**Cox7a2l, Cytochrome c oxidase subunit 7A2-like, mitochondrial, Mus musculus**

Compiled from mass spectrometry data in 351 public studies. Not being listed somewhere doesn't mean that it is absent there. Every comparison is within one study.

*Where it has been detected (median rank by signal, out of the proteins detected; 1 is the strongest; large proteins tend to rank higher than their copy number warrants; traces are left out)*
• mini-oocytes — rank 610 of 6000 (1 study)
• heart infarct border zone — rank 440 of 2900 (1 study)
• full-grown oocytes — rank 720 of 4200 (1 study)
• brainstem — rank 650 of 3300 (1 study)
• cardiomyocytes — rank 880 of 5500 (3 studies, 520 to 1100)
• adipose tissue — rank 1100 of 6500 (1 study)
• cortex — rank 1200 of 6700 (1 study)
• pancreatic cancer organoids — rank 1000 of 5100 (1 study)
• gonadal white adipocytes — rank 1300 of 7600 (1 study)
• brown adipose tissue — rank 1000 of 4500 (10 studies, middle half 900 to 1500)
• oocytes and preimplantation embryos — rank 810 of 2600 (1 study)
• oocytes — rank 950 of 3600 (3 studies, 940 to 1900)
• spinal cord stem cell cultures — rank 1500 of 7700 (1 study)
• heart — rank 1000 of 3500 (32 studies, middle half 640 to 1500)
• left ventricle — rank 1200 of 4800 (5 studies, 930 to 2000)
• Neuro-2a cells — rank 1300 of 5200 (4 studies, 590 to 1900)
• kidney cortex — rank 740 of 1700 (1 study)
• type II pneumocytes — rank 740 of 1600 (1 study)
• kidney tubules — rank 1400 of 6100 (2 studies, 1300 to 1600)
• MII oocytes — rank 1400 of 5200 (2 studies, 920 to 1900)
• large intestine — rank 1700 of 7300 (1 study)
• right ventricle — rank 1400 of 4800 (4 studies, 800 to 1800)
• gastric epithelial cells — rank 1400 of 4400 (1 study)
• mixed forebrain culture — rank 1300 of 3300 (1 study)
• late 2-cell embryo — rank 1600 of 5200 (2 studies, 1400 to 1700)
• late 1-cell embryo — rank 1600 of 5200 (2 studies, 1200 to 2000)
• left atrium — rank 1600 of 5300 (2 studies, 900 to 2300)
• hepatoma cells — rank 2100 of 8600 (1 study)
• heart left ventricle — rank 1200 of 2900 (5 studies, 610 to 1900)
• morula — rank 1500 of 4300 (2 studies, 1200 to 1800)
• Y1 cells — rank 1400 of 3400 (1 study)
• right atrium — rank 1800 of 5500 (2 studies, 860 to 2800)
• cerebellum — rank 1700 of 4800 (6 studies, 640 to 3700)
• gonadal adipose tissue — rank 2000 of 6400 (1 study)
• neuroblastoma tumor — rank 2300 of 8200 (2 studies, 1800 to 2700)
• skeletal muscle fibers — rank 1100 of 1800 (1 study)
• stomach — rank 2300 of 7700 (3 studies, 1000 to 4300)
• Hepa 1-6 cells — rank 2100 of 6100 (2 studies, 1600 to 2600)
• intestinal epithelial cells — rank 2300 of 7300 (1 study)
• skeletal muscle — rank 1900 of 4600 (5 studies, 1300 to 2900)
• NSC-34 cells — rank 2200 of 6300 (1 study)
• hepatocytes — rank 2000 of 4900 (4 studies, 1000 to 3200)
• 3T3-L1 adipocytes — rank 1300 of 2200 (1 study)
• soleus muscle — rank 2000 of 4600 (4 studies, 1100 to 2800)
• B16-F10 cells — rank 2500 of 7400 (1 study)
• J774A.1 cells — rank 2300 of 5900 (1 study)
• embryo — rank 2200 of 5400 (2 studies, 1600 to 2800)
• spinal cord — rank 1700 of 3300 (3 studies, 640 to 2500)
• AML12 cells — rank 2300 of 5600 (2 studies, 1900 to 2700)
• osteoclasts — rank 1900 of 3400 (1 study)
• embryonic stem cells — rank 2400 of 5300 (17 studies, middle half 1800 to 3100)
• mIMCD3 cells — rank 2400 of 5400 (1 study)
• intestine — rank 2800 of 7600 (3 studies, 2600 to 3600)
• MEF cells — rank 2300 of 5100 (1 study)
• small cell lung cancer cells — rank 2500 of 5700 (1 study)
• kidney medullary cells — rank 2200 of 4200 (1 study)
• pluripotent stem cells — rank 2800 of 7000 (1 study)
• MIN6 cells — rank 3100 of 8300 (1 study)
• bEnd.3 cells — rank 2500 of 5300 (2 studies, 2500 to 2600)
• lung tumor — rank 2300 of 4400 (1 study)
• cardiac outflow tract — rank 2800 of 6200 (1 study)
• testis — rank 2500 of 5200 (5 studies, 1800 to 2700)
• aorta — rank 2300 of 4200 (2 studies, 1600 to 3000)
• diaphragm — rank 2800 of 6100 (1 study)
• CGR8 cells — rank 2800 of 6000 (1 study)
• cortical neurons — rank 2900 of 6500 (4 studies, 2400 to 5300)
• tibialis anterior muscle — rank 2000 of 3000 (1 study)
• glomerulus — rank 2900 of 6300 (3 studies, 2300 to 3600)
• kidney — rank 2800 of 5800 (14 studies, middle half 1900 to 3100)
• cultured hippocampal neurons — rank 2400 of 4400 (1 study)
• fibroblasts — rank 2900 of 6400 (2 studies, 2700 to 3200)
• blastocyst — rank 2600 of 5200 (2 studies, 2500 to 2800)
• bone marrow — rank 3200 of 7600 (2 studies, 2800 to 3600)
• hippocampus — rank 2700 of 5300 (19 studies, middle half 1600 to 3100)
• brain — rank 2900 of 5900 (20 studies, middle half 2600 to 3600)
• prefrontal cortex — rank 2800 of 5600 (2 studies, 1900 to 3700)
• spermatocytes — rank 3100 of 7000 (1 study)
• lung — rank 3200 of 7400 (8 studies, middle half 2300 to 4600)
• frontal cortex — rank 2500 of 4200 (1 study)
• astrocytes — rank 3000 of 6200 (1 study)
• liver — rank 3000 of 5800 (46 studies, middle half 2200 to 3500)
• pancreas — rank 3400 of 7400 (2 studies, 2200 to 4500)
• back skin — rank 2300 of 3600 (1 study)
• NIH-3T3 cells — rank 2900 of 5700 (5 studies, 2100 to 3600)
• neural stem cells — rank 2500 of 4000 (3 studies, 1900 to 4400)
• forepaw — rank 2300 of 3500 (1 study)
• colon — rank 2900 of 5500 (6 studies, 1700 to 4500)
• cerebral cortex — rank 3200 of 6600 (9 studies, middle half 2400 to 3600)
• muscle — rank 2400 of 3500 (1 study)
• N9 microglia — rank 3200 of 6300 (1 study)
• reprogrammed hepatocytes — rank 2500 of 3800 (1 study)
• cecum — rank 2700 of 4200 (1 study)
• quadriceps muscle — rank 2800 of 4700 (2 studies, 2100 to 3500)
• gastruloids — rank 2900 of 5000 (1 study)
• Ba/F3 cells — rank 3100 of 5700 (1 study)
• Pfa1 cells — rank 2600 of 4100 (1 study)
• epididymal white adipose tissue — rank 2900 of 4800 (3 studies, 1700 to 4500)
• dorsal root ganglion — rank 4000 of 8800 (2 studies, 3800 to 4100)
• RAW264.7 cells — rank 2800 of 4500 (2 studies, 1300 to 4300)
• Paneth cells (Mus musculus with Salmonella enterica) — rank 2900 of 4600 (1 study)
• small intestine epithelium — rank 3000 of 4900 (1 study)
• glomeruli — rank 4200 of 9700 (1 study)
• round spermatids — rank 3600 of 7000 (1 study)
• head — rank 3300 of 5800 (1 study)
• gastrocnemius muscle — rank 3000 of 4700 (2 studies, 2600 to 3300)
• spermatogonia — rank 3300 of 5900 (2 studies, 2800 to 3800)
• striatum — rank 3300 of 5700 (5 studies, 1100 to 3900)
• CD4+ T cells — rank 3800 of 7400 (3 studies, 2800 to 5000)
• Paneth cells — rank 3000 of 4600 (1 study)
• retina — rank 3100 of 4800 (5 studies, 1600 to 3200)
• subcutaneous white adipose tissue — rank 3500 of 6100 (3 studies, 2300 to 4900)
• colon epithelial cells — rank 3700 of 6800 (3 studies, 1400 to 3800)
• primary myoblasts — rank 3200 of 5000 (2 studies, 2600 to 3700)
• retinal progenitor cells — rank 3100 of 4700 (1 study)
• brain endothelial cells — rank 3200 of 4900 (2 studies, 2900 to 3500)
• hypothalamus — rank 3900 of 7100 (3 studies, 1500 to 4000)
• dentate gyrus — rank 3200 of 4700 (1 study)
• cultured microglia — rank 3900 of 7000 (1 study)
• ovary — rank 3900 of 6900 (2 studies, 3600 to 4100)
• hematopoietic progenitor cells — rank 3800 of 6600 (1 study)
• thalamus — rank 4400 of 8800 (1 study)
• BV-2 cells — rank 4000 of 7100 (2 studies, 3400 to 4500)
• colon epithelium (Mus musculus with Citrobacter rodentium) — rank 3800 of 6300 (1 study)
• C2C12 cells — rank 3700 of 6100 (2 studies, 2500 to 4900)
• subcutaneous adipose tissue — rank 4500 of 8700 (1 study)
• embryonic fibroblasts — rank 4100 of 6900 (12 studies, middle half 3400 to 4800)
• visceral adipose tissue — rank 4600 of 8700 (1 study)
• thymus — rank 4400 of 7900 (2 studies, 4100 to 4800)
• T cells — rank 3900 of 6100 (1 study)
• microglia — rank 4300 of 7000 (3 studies, 4100 to 4900)
• immortalized bone marrow-derived macrophages — rank 4100 of 6300 (1 study)
• CD8+ T cells — rank 4400 of 7400 (6 studies, 3200 to 5000)
• cortical astrocytes — rank 4200 of 6500 (1 study)
• IMG microglial cells — rank 4600 of 7700 (2 studies, 4500 to 4800)
• MH22a cells — rank 4300 of 6300 (1 study)
• thoracic aorta — rank 4800 of 7900 (1 study)
• kidney glomerulus — rank 5100 of 8800 (1 study)
• MutuDC cells — rank 4400 of 6400 (1 study)
• spleen — rank 5000 of 8100 (5 studies, 2600 to 5600)
• somites — rank 4900 of 7500 (1 study)
• posterior presomitic mesoderm — rank 4900 of 7400 (1 study)
• bone marrow-derived macrophages — rank 5100 of 7800 (1 study)
• forebrain — rank 5000 of 7600 (1 study)
• anterior presomitic mesoderm — rank 5200 of 7500 (1 study)
• blood progenitor cells — rank 5500 of 8300 (1 study)
• hippocampal neurons — rank 5500 of 8000 (1 study)
• primary neurons — rank 6000 of 9200 (1 study)

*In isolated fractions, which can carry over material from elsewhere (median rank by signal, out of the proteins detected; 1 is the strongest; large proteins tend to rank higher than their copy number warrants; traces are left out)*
• brown adipose tissue, mitochondria — rank 250 of 1500 (1 study)
• inferior colliculus, synaptosome-enriched P2 fraction — rank 590 of 4700 (1 study)
• heart, mitochondria — rank 330 of 1300 (5 studies, 190 to 540)
• heart, membranes — rank 630 of 2700 (1 study)
• brown adipocytes, mitochondria — rank 760 of 3200 (1 study)
• small intestinal epithelial cells, membranes — rank 1800 of 6400 (1 study)
• embryonic stem cells, nucleus — rank 2000 of 6700 (1 study)

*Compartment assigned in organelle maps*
• mitochondrion — E14TG2a cells

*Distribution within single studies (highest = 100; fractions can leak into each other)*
• heart mitochondria 100, brown adipose tissue mitochondria 53, liver mitochondria 51, kidney mitochondria 44
• heart 100, brain 48, stomach 27, skeletal muscle 19, down to bone marrow 5
• dorsal spinal cord 100, dorsal root ganglion 39, sciatic nerve 22
• fractions of 4T1 cells: blebbisomes 100, motile vesicles 28, 2800 g pellet 18, large extracellular vesicles 5

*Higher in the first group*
• primary B cells from mouse lymph nodes, activated in culture | LPS + IL-4 stimulation vs naive | 3.4x (n=3)
• CD19+ B cells sorted from lymph nodes of adult C57BL/6 mice | LPS and IL-4 (24 h) vs naive | 2.2x (n=3)
• B cells purified from lymph nodes of adult C57BL/6 mice | anti-CD40 (40 h) vs naive | 1.5x (n=3)
• B cells purified from lymph nodes of adult C57BL/6 mice | anti-CD40 + IL-4 (40 h) vs naive | 2.1x (n=3)
• B cells purified from lymph nodes of adult C57BL/6 mice | anti-IgM (40 h) vs naive | 2.2x (n=3)
• B cells purified from lymph nodes of adult C57BL/6 mice | anti-IgM + anti-CD40 (40 h) vs naive | 2.1x (n=3); this study has 2 more such comparisons
• crude mitochondrial fraction from brown adipose tissue of adult mice | cold (6 °C) for 3 days vs thermoneutrality (30 °C) | 1.5x (n=3)
• primary CD4+ T cells from mice transduced with an empty vector | CD3/CD28 activation for 24 h vs non-stimulated, empty vector | 2.6x (n=4)
• primary CD4+ T cells from mice transduced with an empty vector | CD3/CD28 activation for 48 h vs non-stimulated, empty vector | 2.8x (n=4)
• EpCAM+ colonic epithelial cells sorted from distal colon of C57BL/6 mice | CRM12 C. rodentium-attached cells (6 dpi) vs uninfected | 1.4x (n=3)
• mouse embryonic fibroblasts and early iPSC colonies during reprogramming with Yamanaka factors | CYLD-deficient vs wild-type, day 3 of reprogramming | 1.9x (n=3)
• mouse embryonic fibroblasts and early iPSC colonies during reprogramming with Yamanaka factors | CYLD-deficient vs wild-type, day 4 of reprogramming | 1.8x (n=3)
• mouse embryonic stem cell lines cultured in 2i medium without feeders | NOD vs B6 strain background | 1.3x (n=9)
• gastrocnemius muscle of adult male mice | COX10 knockout vs wild type | 2.8x (n=3)
• mouse embryonic stem cell-derived gastruloids | 72 h vs 0 h | 1.6x (n=3)
• Percoll-purified mitochondria from hearts of mice | Lrpprc knockout vs control | 1.9x (n=3)
• Percoll-purified mitochondria from hearts of mice | Lrpprc knockout vs control at 7 weeks of age | 1.6x (n=4)
• left ventricular heart tissue of mice with cardiomyocyte-selective Rhot1/2 deletion or controls | cardiomyocyte Rhot1/2 knockout vs control, at 4 weeks of age | 1.3x (n=6)
• immortalized mouse macrophages with CRISPR MARCKS knockout | LPS (6 h) vs untreated, in MARCKS knockout cells | 1.8x (n=3)
• intestinal epithelial cells isolated from the colon of mice | wild-type Citrobacter rodentium infection vs uninfected | 1.3x (n=2)
• kidney of C57BL/6J mice | 4 weeks vs 1 week of age | 2.2x (n=10)
• sorted male germ cells from mouse testis | zygotene vs leptotene spermatocytes | 2.4x (n=3)
• striatum of mice | R6/2 vs non-carrier, both with astrocyte-targeted ZFP | 2.5x (n=3)
• subcutaneous white adipose tissue of male C57BL/6J mice | cold (5 °C) vs thermoneutral (30 °C), 3 weeks | 3.4x (n=5)

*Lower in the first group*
• single pre-implantation mouse embryos | mTOR inhibitor (2 days) vs normal E4.5 | 2.1x (n=5)
• primary CD4+ T cells from mice transduced with a Foxk1 vector vs primary CD4+ T cells from mice transduced with an empty vector | FOXK1 overexpression vs empty vector, both activated with CD3/CD28 for 48 h | 1.6x (n=4)
• EpCAM+ colonic epithelial cells sorted from distal colon of C57BL/6 mice | C. rodentium-attached vs non-attached cells, wild-type infection at 6 dpi | 1.5x (n=3)
• mouse cytotoxic T lymphocytes (CD8+ effector T cells) expanded in culture | doxycycline (4.5 h) vs untreated, both restimulated with anti-CD3 | 1.6x (n=4)
• mouse embryonic stem cells (E14TG2a) differentiated towards epiblast-like cells | 72 h of epiblast-like cell induction vs untreated | 1.7x (n=4)
• epididymal visceral white adipose tissue of mice | 8 weeks high-fat diet vs 8 weeks regular chow | 2.9x (n=5)
• epididymal visceral white adipose tissue of mice | 4 weeks high-fat diet then 4 weeks chow vs 8 weeks regular chow | 2.6x (n=5)
• heart tissue of mice | heterozygous Chchd10 mutant knock-in vs wild type | 1.7x (n=4)
• hippocampus of adult mice | type 2 diabetes (DMSO vehicle) vs healthy control | 1.7x (n=4)
• kidney of adult mice | unilateral ureteral obstruction vs sham operation | 7.4x (n=5)
• kidney of adult male C57BL/6 mice | sepsis-associated acute kidney injury vs sepsis without kidney injury, both 24 h after LPS | 1.7x (n=6)
• kidney of male mice | ischemia-reperfusion injury vs sham, both on control diet | 1.9x (n=3)
• liver of aged male C57BL/6J mice | polypharmacy vs untreated control | 1.6x (n=8)
• cytoplasmic fraction of livers from 3-month-old C57BL/6 mice | hepatocyte-specific Atg7 knockout vs control | 1.9x
• cytoplasmic fraction of livers from 3-month-old C57BL/6 mice | hepatocyte Atg7 knockout with p62 S351A vs control | 1.9x
• mouse embryonic fibroblast (MEF) cells | osmotic stress (sucrose 450 mosm/L, 24 h) vs control medium, both Bpgm knockdown | 1.6x (n=5)
• pancreas of mice | cerulein-induced acute pancreatitis vs sham | 1.7x (n=6)
• RAW264.7-Dox-Cas9 mouse macrophage cells with Cas9 induced by doxycycline | Psmb7 knockout vs ROSA control knockout, untreated | 1.6x (n=3)
• RAW264.7-Dox-Cas9 mouse macrophage cells with Cas9 induced by doxycycline | Psmb7 knockout vs ROSA control knockout, both stimulated with LPS | 1.6x (n=3)
• right ventricle of mice | Pkp2 conditional knockout vs control | 1.6x (n=5)
• spinal cord of mice | spinal cord injury (1 day) vs sham | 11x (n=3)
• spinal cord of mice | spinal cord injury (7 days) vs sham | quantified only in Sham (n=3)

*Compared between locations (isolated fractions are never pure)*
• extracellular vesicles from mouse 4T1 breast cancer cells | MoVes vs large EVs | 4.5x higher (n=3)
• Mus musculus | dorsal spinal cord vs dorsal root ganglia | 2.5x higher (n=6)
• Mus musculus mitochondria | heart vs brown adipose tissue | 1.9x higher (n=5)
• Mus musculus mitochondria | liver vs heart | 1.8x lower (n=5)
• Mus musculus | outer nuclear layer vs photoreceptor segments, in control mice | 3x lower (n=6)
• heart tissue of mice | right atrium vs right ventricle | 2.6x lower (n=3)